SCO5195 (TerD domain-containing protein) in Streptomyces coelicolor

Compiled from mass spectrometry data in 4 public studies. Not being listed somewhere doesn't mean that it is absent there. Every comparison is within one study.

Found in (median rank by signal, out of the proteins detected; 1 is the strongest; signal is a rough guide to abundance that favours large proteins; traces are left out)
- cultured cells  rank 800 of 1900 (4 studies, 700 to 860)

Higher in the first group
- mycelium of Streptomyces coelicolor M1152 from batch fermentations vs mycelium of Streptomyces coelicolor M145 from batch fermentations | M1152 vs M145 at 33 h after inoculation | 2× (n=3)

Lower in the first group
- Streptomyces coelicolor colonies grown on SFM agar | strain 8H1B vs wild type | 1.6× (n=3)
- Streptomyces coelicolor colonies grown on SFM agar | strain 9H1B vs wild type | 1.6× (n=3)